HexCer 18:0;O3/22:0

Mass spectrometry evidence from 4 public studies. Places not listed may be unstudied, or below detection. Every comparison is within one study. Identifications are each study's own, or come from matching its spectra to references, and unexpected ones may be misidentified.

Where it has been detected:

left ventricle (Homo sapiens) — 2 studies
MIA PaCa-2 cells (Homo sapiens) — 1 study

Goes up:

adipose tissue of wild-caught male Mozambique tilapia from Loskop Dam; pansteatitis vs healthy, in males: 46-fold (n=9)